== lys9, Saccharopine dehydrogenase [NADP(+), L-glutamate-forming], Schizosaccharomyces pombe ==

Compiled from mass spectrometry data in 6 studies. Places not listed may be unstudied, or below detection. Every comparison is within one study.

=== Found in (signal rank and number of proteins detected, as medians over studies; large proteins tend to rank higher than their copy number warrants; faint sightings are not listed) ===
- cultured cells  no. 78 of 1800 (4 studies, 50 to 130)

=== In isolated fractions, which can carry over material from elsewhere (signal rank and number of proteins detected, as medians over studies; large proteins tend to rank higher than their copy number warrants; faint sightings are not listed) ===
- cultured cells, culture medium  no. 210 of 2800 (1 study)

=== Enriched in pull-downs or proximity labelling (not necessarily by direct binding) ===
- anti-GFP pull-downs from Schizosaccharomyces pombe cells; Epe1-GFP pull-down vs untagged control: 2.5x (n=3)